# Plasmodium falciparum EH domain-containing protein (PF3D7_0304200)

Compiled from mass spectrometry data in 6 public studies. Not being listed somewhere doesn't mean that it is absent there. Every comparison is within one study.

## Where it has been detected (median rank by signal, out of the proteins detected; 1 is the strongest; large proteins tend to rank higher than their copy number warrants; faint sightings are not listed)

• stage V gametocytes  rank 600 of 2300 (1 study)
• asexual blood stage (Plasmodium falciparum with Homo sapiens)  rank 1100 of 5900 (1 study)
• gametocytes  rank 940 of 4300 (1 study)
• cultured cells  rank 940 of 3800 (2 studies, 740 to 1100)
• cultured cells (Plasmodium falciparum with Homo sapiens)  rank 1100 of 2500 (1 study)

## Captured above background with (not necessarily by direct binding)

• streptavidin pull-downs from schizont-stage Plasmodium falciparum NF54 parasites cultured in human erythrocytes; PfSAMS-GFP-BirA pull-down vs wild-type NF54 control pull-down: quantified only in PfSAMS BioID (n=3)